# Methylcrotonoyl-CoA carboxylase subunit alpha, mitochondrial (MCCC1), Homo sapiens (entries 1 to 274 of 823)

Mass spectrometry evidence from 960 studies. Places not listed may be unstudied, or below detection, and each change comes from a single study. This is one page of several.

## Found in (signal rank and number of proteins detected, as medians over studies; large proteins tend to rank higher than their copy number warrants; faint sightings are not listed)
• kidney tubulointerstitium; #340 of 6800 (1 study)
• kidney cortex; #300 of 4600 (2 studies, 240 to 360)
• left ventricle; #340 of 5000 (5 studies, 320 to 1200)
• right atrium; #370 of 5200 (2 studies, 360 to 380)
• prostate tumor orthograft (Homo sapiens with Mus musculus); #310 of 3000 (1 study)
• left atrium; #490 of 5300 (1 study)
• kidney; #440 of 3000 (9 studies, middle half 360 to 660)
• cultured adipocytes; #630 of 6000 (1 study)
• primary hepatocytes; #600 of 4900 (3 studies, 580 to 680)
• SW1463 cells; #810 of 8600 (1 study)
• exocrine pancreas; #680 of 5800 (2 studies, 590 to 780)
• hepatocytes; #550 of 3500 (7 studies, 440 to 820)
• left atrial appendage; #440 of 2200 (1 study)
• K029A cells; #770 of 6600 (1 study)
• liver; #650 of 4700 (21 studies, middle half 460 to 890)
• pancreas; #650 of 4500 (5 studies, 560 to 1100)
• CD34+ hematopoietic stem/progenitor cells; #820 of 7000 (1 study)
• skin tumor; #800 of 6500 (1 study)
• hepatocyte spheroids; #560 of 3200 (3 studies, 490 to 580)
• HepaRG cells; #460 of 2200 (3 studies, 420 to 610)
• lung alveoli; #420 of 1700 (1 study)
• adipocytes; #630 of 3700 (2 studies, 340 to 910)
• interventricular septum; #760 of 5400 (1 study)
• heart left ventricle; #580 of 3100 (5 studies, 370 to 700)
• RT-112 cells; #540 of 2600 (1 study)
• heart; #570 of 2800 (5 studies, 470 to 1200)
• urothelial tumoroids; #690 of 3800 (1 study)
• Calu-3 cells; #1000 of 7400 (2 studies, 850 to 1200)
• liver spheroids; #720 of 3700 (2 studies, 460 to 990)
• patient-derived tumoroids; #980 of 6600 (1 study)
• bronchial epithelial cells; #750 of 3700 (1 study)
• LS180 cells; #1300 of 11000 (1 study)
• AML blasts; #950 of 5800 (2 studies, 800 to 1100)
• acute myeloid leukemia cells; #820 of 4300 (1 study)
• CA1 region of hippocampus; #930 of 5300 (1 study)
• peripheral blood leukocytes; #820 of 4100 (1 study)
• BT-20 cells; #1000 of 6000 (2 studies, 770 to 1200)
• retinal pigment epithelium; #1100 of 7100 (1 study)
• proximal tubular epithelial cells; #1100 of 6400 (1 study)
• right atrial appendage; #850 of 3900 (1 study)
• occipital artery; #910 of 4200 (1 study)
• myocardium; #760 of 2800 (1 study)
• SK-MEL-28 cells; #1200 of 7000 (2 studies, 1100 to 1300)
• Calu-3 cells (Homo sapiens with Severe acute respiratory syndrome coronavirus 2); #1200 of 7400 (4 studies, 1000 to 1800)
• myospheres; #730 of 2500 (1 study)
• NUGC-4 cells; #720 of 2300 (1 study)
• kidney tubules; #1100 of 5000 (1 study)
• skeletal muscle myotubes; #870 of 3300 (1 study)
• peripheral blood leukemia cells; #1100 of 5600 (3 studies, 920 to 1300)
• SU.86.86 cells; #1400 of 7900 (1 study)
• urothelial tumor cells; #930 of 3700 (1 study)
• cervical squamous cell carcinoma cells; #1200 of 6300 (1 study)
• metastatic pancreatic ductal adenocarcinoma tumor; #1300 of 7000 (1 study)
• mammary epithelial and breast cancer cell lines; #1000 of 4300 (1 study)
• bone marrow plasma cells; #1100 of 4900 (2 studies, 1000 to 1200)
• 451Lu cells; #990 of 4000 (1 study)
• tubulointerstitium; #560 of 1300 (1 study)
• chronic lymphocytic leukemia cells; #970 of 3800 (3 studies, 650 to 1000)
• prefrontal cortex; #1500 of 8500 (1 study)
• peripheral blood AML blasts; #1200 of 5500 (1 study)
• temporal artery; #1000 of 4200 (1 study)
• HCCLM3 cells; #1300 of 5800 (1 study)
• NCI-H660 cells; #1600 of 9500 (1 study)
• endometrium; #1000 of 4000 (1 study)
• iPSC-derived cardiomyocytes; #1300 of 6000 (7 studies, 760 to 3100)
• choroid plexus organoids; #1300 of 6300 (1 study)
• CD34+ bone marrow cells; #1100 of 4100 (1 study)
• iPSC-derived microglia; #1200 of 4800 (4 studies, 880 to 1300)
• adrenal gland; #1400 of 6300 (3 studies, 1300 to 2500)
• mobilized peripheral blood CD34+ cells; #1600 of 8300 (1 study)
• MCF7-TR cells; #970 of 3100 (1 study)
• left ventricle myocardium; #910 of 2700 (2 studies, 720 to 1100)
• pancreatic islets; #1200 of 4700 (3 studies, 1100 to 2400)
• RPMI-8226 cells; #1400 of 6200 (2 studies, 1000 to 1800)
• memory T cells; #1300 of 5500 (1 study)
• cardiac organoids; #1300 of 5200 (2 studies, 1200 to 1400)
• colon goblet cells; #1500 of 6800 (1 study)
• ME-1 cells; #1400 of 5800 (1 study)
• HaCaT cells (Homo sapiens with Human alphaherpesvirus 1); #1400 of 5800 (1 study)
• differentiated neural progenitor cells; #1400 of 5900 (1 study)
• entorhinal cortex; #1300 of 4800 (1 study)
• prostate cancer cells; #1700 of 8400 (2 studies, 590 to 2700)
• perirhinal cortex; #1300 of 4900 (1 study)
• Ramos cells; #1400 of 5500 (4 studies, 1000 to 1500)
• HCC1937 cells; #1200 of 4100 (1 study)
• AML cells; #1400 of 5800 (4 studies, 1100 to 2400)
• lung adenocarcinoma cells; #1600 of 7100 (2 studies, 1400 to 1700)
• lymphoblastoid cells; #1100 of 3600 (2 studies, 890 to 1300)
• T47D cells; #1200 of 4300 (8 studies, middle half 870 to 1400)
• ovarian tumor; #1600 of 7300 (3 studies, 1400 to 2200)
• soleus muscle; #1300 of 4700 (2 studies, 1200 to 1300)
• KMS-34 cells; #1300 of 4700 (1 study)
• iPSC-derived retinal pigment epithelium; #1600 of 7600 (1 study)
• GP2d cells; #1500 of 6200 (1 study)
• KYSE-270 cells; #1700 of 8300 (1 study)
• valve interstitial cells; #1700 of 7600 (1 study)
• colon organoids; #1400 of 5400 (2 studies, 910 to 1900)
• craniopharyngioma; #1100 of 3600 (1 study)
• adrenal medulla; #940 of 2400 (1 study)
• jejunal enterocytes; #1500 of 6200 (1 study)
• KM12L4a cells; #1400 of 5600 (1 study)
• Huh7 cells (Homo sapiens with SARS coronavirus); #1600 of 6500 (1 study)
• KM12SM cells; #1600 of 6700 (1 study)
• glioblastoma stem cells; #960 of 2500 (1 study)
• exocrine pancreas parenchyma; #970 of 2500 (1 study)
• stem cell-derived cardiomyocyte aggregates; #1200 of 4000 (1 study)
• type 1 skeletal muscle fibers; #860 of 1900 (1 study)
• iPSC-derived astrocytes; #1600 of 6800 (4 studies, 700 to 3800)
• TEX cells; #1600 of 6800 (1 study)
• colon mucosa; #1200 of 3700 (4 studies, 1200 to 1800)
• brown adipocytes; #1100 of 3100 (1 study)
• leukemic stem/progenitor cells; #1800 of 7800 (1 study)
• SK-BR-3 cells; #1500 of 5600 (3 studies, 1000 to 1800)
• Huh1 cells; #1600 of 5900 (2 studies, 1000 to 2100)
• UMRC-2 cells; #1000 of 2400 (1 study)
• MIA PaCa-2 cells; #1600 of 6100 (8 studies, middle half 1400 to 1800)
• OVCAR-3 cells; #1900 of 8700 (2 studies, 1100 to 2700)
• MCF7 and T47D cells; #1800 of 7400 (1 study)
• UPMM2 cells; #1100 of 3000 (1 study)
• tumor; #1600 of 6200 (1 study)
• MM.1S cells; #1600 of 5600 (8 studies, middle half 1200 to 2200)
• thyroid gland; #1400 of 4100 (2 studies, 1300 to 1400)
• thyroid; #1000 of 2200 (1 study)
• iPSC-derived macrophages; #1400 of 4500 (4 studies, 1200 to 2600)
• diffuse intrinsic pontine glioma cells; #1300 of 3800 (1 study)
• BT-474 cells; #1700 of 5800 (4 studies, 730 to 1900)
• enteroids; #1700 of 6300 (1 study)
• cancer cell lines; #1800 of 6900 (2 studies, 1800 to 1900)
• right ventricle myocardium; #1100 of 2600 (1 study)
• MD55A3 cells; #1900 of 7700 (1 study)
• SIG-M5 cells; #1700 of 5800 (1 study)
• NCI-H929 cells; #2000 of 8500 (1 study)
• Hep3B2.1-7 cells; #1800 of 6600 (1 study)
• nasal epithelium ALI culture (Homo sapiens with Severe acute respiratory syndrome coronavirus 2); #1400 of 4300 (1 study)
• HPAC cells; #1700 of 6100 (1 study)
• iPSC-derived neural cells; #2000 of 8300 (1 study)
• naive T cells; #1600 of 5400 (1 study)
• nasal epithelium ALI culture; #1500 of 4300 (1 study)
• KM12 cells; #1700 of 5500 (2 studies, 990 to 2300)
• THP-1 cells (Homo sapiens with Semliki Forest virus); #1600 of 4900 (1 study)
• glioblastoma tumor; #1300 of 3100 (1 study)
• patient-derived glioblastoma cells; #1400 of 4100 (1 study)
• 22Rv1 cells; #1600 of 5200 (7 studies, 600 to 1900)
• SW1710 cells; #1100 of 2500 (1 study)
• hippocampus; #1500 of 4200 (3 studies, 980 to 1500)
• synovial membrane; #1900 of 7000 (1 study)
• substantia nigra; #1600 of 5000 (2 studies, 1100 to 2200)
• UPMM3 cells; #1300 of 3200 (1 study)
• OCI-Ly1 cells; #2000 of 7900 (1 study)
• NUGC cells; #1100 of 2200 (1 study)
• SNU-423 cells; #1900 of 6600 (1 study)
• bronchoalveolar lavage fluid; #1600 of 4600 (1 study)
• H441 cells; #2000 of 7600 (3 studies, 1800 to 2300)
• PEO1 cells; #1800 of 6300 (1 study)
• urinary bladder; #1600 of 4600 (1 study)
• MKN45 cells; #1100 of 2400 (1 study)
• U251 cells; #1700 of 5400 (3 studies, 1700 to 2100)
• HepG2 cells; #1900 of 6700 (17 studies, middle half 1700 to 2800)
• induced hepatocytes; #1800 of 5900 (1 study)
• VM-Cub-1 cells; #1100 of 2400 (1 study)
• MCF-7 cells; #1600 of 4600 (28 studies, middle half 1300 to 2000)
• subcutaneous adipose tissue; #1500 of 3900 (3 studies, 590 to 2100)
• occipital cortex; #1500 of 3800 (1 study)
• fibroblasts (Homo sapiens with human cytomegalovirus); #1900 of 6600 (1 study)
• transplanted colon organoids; #1600 of 4700 (1 study)
• microglia; #2000 of 7200 (1 study)
• glioblastoma primary cells; #1300 of 3200 (1 study)
• glioma stem cells; #2000 of 7000 (3 studies, 1900 to 3400)
• differentiated neurons; #1400 of 3200 (1 study)
• monocyte-derived macrophages; #1800 of 5700 (6 studies, 1100 to 3700)
• peripheral blood mononuclear cells; #1900 of 6100 (4 studies, 350 to 3700)
• KM12C cells; #2000 of 6800 (1 study)
• liver metastasis; #2000 of 7000 (1 study)
• Caco-2 cells; #1700 of 5200 (5 studies, 1200 to 4600)
• PLB-985 cells; #1800 of 5900 (1 study)
• RC-K8 cells; #2100 of 7800 (1 study)
• cerebral cortex; #1800 of 5500 (5 studies, 1300 to 2200)
• breast; #1800 of 5900 (3 studies, 1100 to 2400)
• premotor cortex; #1500 of 3700 (1 study)
• PSN1 cells; #2300 of 8900 (1 study)
• CD4+ CAR-T cells; #1700 of 5100 (1 study)
• cultured cancer cells; #2200 of 8300 (1 study)
• JJN-3 cells; #2200 of 8400 (1 study)
• GSC456 glioblastoma stem cells; #2000 of 7000 (1 study)
• pancreatic neuroendocrine neoplasm; #2000 of 7000 (1 study)
• GAMG cells; #2000 of 7000 (2 studies, 1400 to 2700)
• Kasumi-1 cells; #1600 of 4500 (3 studies, 280 to 2600)
• ML-2 cells; #1800 of 5800 (1 study)
• bladder cancer cell lines; #1700 of 4900 (1 study)
• skeletal muscle fibers; #1100 of 2100 (4 studies, 980 to 1300)
• bile duct; #1700 of 4600 (1 study)
• low-grade serous ovarian cancer cells; #1500 of 3400 (1 study)
• gastric cancer cell lines; #2200 of 7500 (1 study)
• CD4+ T cells; #2200 of 7700 (2 studies, 1700 to 2700)
• skeletal muscle; #1200 of 2400 (8 studies, middle half 1200 to 1700)
• MEG-01 cells; #2100 of 7300 (2 studies, 2100 to 2200)
• MDA-MB-435 cells; #1100 of 2000 (1 study)
• BE(2)-C cells; #1900 of 5400 (2 studies, 1800 to 1900)
• SiHa cells (Homo sapiens with Human papillomavirus type 16); #1600 of 3900 (1 study)
• anterior lens capsule; #1900 of 5500 (1 study)
• glioblastoma cells; #2100 of 6800 (4 studies, 1500 to 2200)
• granulosa cells; #1600 of 4000 (4 studies, 1300 to 2400)
• HK-2 cells; #1700 of 4600 (2 studies, 1600 to 1900)
• esophagus; #1800 of 4600 (4 studies, 1100 to 2100)
• cultured breast cell line; #2200 of 6900 (1 study)
• mesenchymal stem cells; #2100 of 6300 (3 studies, 1700 to 3100)
• low-grade serous ovarian carcinoma cell lines; #1900 of 5500 (1 study)
• jejunal mucosa; #2100 of 6400 (1 study)
• thoracic aorta; #2200 of 6800 (1 study)
• H4 cells; #1900 of 5100 (1 study)
• HCA2 fibroblasts; #1200 of 2000 (1 study)
• HFFF-TERT fibroblasts (Homo sapiens with Human betaherpesvirus 5); #2200 of 7000 (2 studies, 2000 to 2400)
• MNT-1 cells; #2000 of 5800 (2 studies, 1700 to 2300)
• medulloblastoma; #2300 of 7700 (2 studies, 1700 to 2900)
• Ishikawa cells; #1900 of 5400 (2 studies, 1800 to 2000)
• olfactory bulb; #1400 of 3000 (2 studies, 1200 to 1700)
• Merkel cell carcinoma xenograft tumor (Homo sapiens with Mus musculus); #2700 of 11000 (1 study)
• OCI-AML2 cells; #1900 of 5200 (2 studies, 1700 to 2100)
• HEL92.1.7 cells; #2000 of 5800 (1 study)
• colorectal adenoma; #1900 of 5200 (2 studies, 1600 to 2200)
• Huh7 cells; #2300 of 7300 (10 studies, middle half 1900 to 3200)
• NCI-H1975 cells; #2000 of 5500 (2 studies, 1200 to 2800)
• LGG275 astrocytoma cells; #1900 of 5300 (1 study)
• pancreatic stroma; #2000 of 5300 (1 study)
• THP-1 cells; #1900 of 5100 (15 studies, middle half 1800 to 2200)
• colorectal cancer organoids; #2100 of 6300 (2 studies, 1700 to 2500)
• LP-1 cells; #2400 of 8100 (1 study)
• MEL202 R625G-DEG cells; #2400 of 7900 (1 study)
• hippocampal graft (Homo sapiens with Mus musculus); #2400 of 7600 (1 study)
• HFFF2 cells (Homo sapiens with Human betaherpesvirus 5); #2200 of 6800 (1 study)
• KG-1 cells; #2100 of 6000 (1 study)
• SW480 cells; #2300 of 7400 (6 studies, 760 to 3100)
• HaCaT cells; #2300 of 7100 (4 studies, 1100 to 3200)
• SD-1 cells; #2000 of 5700 (1 study)
• alveolar type 2 epithelial cells; #1400 of 2600 (1 study)
• intestinal epithelial cell monolayers; #2000 of 5500 (1 study)
• vertebra bone marrow; #2000 of 5400 (1 study)
• LS174T cells; #1900 of 4700 (2 studies)
• pancreatic tumor; #2500 of 8200 (2 studies)
• SCC13 cells; #1800 of 4400 (1 study)
• A431 cells; #2400 of 7900 (3 studies, 2400 to 2500)
• MCF10A cells; #2100 of 6000 (8 studies, middle half 2000 to 2400)
• HFFF-TERT fibroblasts (Homo sapiens with human cytomegalovirus); #2100 of 5800 (1 study)
• OVSAHO cells; #1900 of 5000 (1 study)
• OECM-1 cells; #2200 of 6700 (1 study)
• LS1034 cells; #2400 of 7900 (1 study)
• A549 cells (Homo sapiens with Influenza A virus); #2600 of 8800 (2 studies, 2400 to 2800)
• lung; #2100 of 5800 (5 studies, 1100 to 2200)
• temporal cortex; #1900 of 4800 (2 studies, 1700 to 2100)
• RS4;11 cells; #2100 of 5800 (1 study)
• ileum; #1600 of 3500 (1 study)
• NALM-6 cells; #2500 of 8100 (1 study)
• appendix; #1200 of 2000 (1 study)
• bone marrow; #1700 of 3800 (2 studies, 1100 to 2400)
• KG-1a cells; #2200 of 6000 (1 study)
• white matter; #1700 of 3600 (3 studies, 1500 to 2200)
• visceral adipose tissue; #1400 of 2400 (2 studies, 1200 to 1500)
• Huh7 cells (Homo sapiens with MERS coronavirus); #2300 of 6900 (1 study)
• epidermis; #1400 of 2400 (2 studies)
• BT-549 cells; #2300 of 7000 (3 studies, 2000 to 2400)
• honeycomb cyst airway; #1700 of 3500 (1 study)
• fibroblasts (Homo sapiens with Human betaherpesvirus 5); #2300 of 6900 (1 study)
• OCI cells; #1500 of 2900 (1 study)
• Huh7 cells (Homo sapiens with Severe acute respiratory syndrome coronavirus 2); #2200 of 5900 (2 studies, 1900 to 2400)
• NB4 cells; #2000 of 4900 (2 studies, 1500 to 2400)
• HT-29 cells; #2400 of 7100 (6 studies, 1400 to 4900)
• pericytes; #2300 of 6500 (1 study)
• RERF-LC-KJ cells; #1600 of 3300 (1 study)
• Ewing sarcoma xenograft tumors (Homo sapiens with Mus musculus); #2100 of 5600 (1 study)
• brain; #2000 of 4900 (4 studies, 1600 to 2400)
• N/TERT-1 keratinocytes; #2400 of 6900 (1 study)
• SEM cells; #2600 of 8100 (1 study)
• type 2 skeletal muscle fibers; #1300 of 1900 (1 study)
• HepAD38 cells; #1900 of 4400 (1 study)